Title: Mycolicibacterium smegmatis DNA topoisomerase 1 (topA) [A0R5D9]

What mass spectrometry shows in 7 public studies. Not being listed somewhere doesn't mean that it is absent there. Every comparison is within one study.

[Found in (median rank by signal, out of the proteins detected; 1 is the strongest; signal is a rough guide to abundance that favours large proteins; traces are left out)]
  cultured cells; #300 of 3200 (6 studies, 93 to 680)

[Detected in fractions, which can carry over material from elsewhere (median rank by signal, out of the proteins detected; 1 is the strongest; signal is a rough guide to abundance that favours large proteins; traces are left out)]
  cultured cells, soluble fraction; #180 of 1600 (1 study)
  cultured cells, ribosomes; #310 of 3100 (1 study)